**Xanthoxin dehydrogenase (LOC100786658) in Glycine max [A0A0R4J4G7]**

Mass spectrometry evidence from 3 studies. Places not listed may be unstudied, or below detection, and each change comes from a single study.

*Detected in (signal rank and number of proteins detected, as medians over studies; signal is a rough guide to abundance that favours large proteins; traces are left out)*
leaf [no. 1000 of 7200 (1 study)]
seed [no. 1500 of 3500 (1 study)]

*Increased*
roots including hypocotyl of 4-day-old soybean seedlings, cultivar Enrei; flooding (2 days) vs non-flooded, in wild type: quantified only in WT flooded (n=3)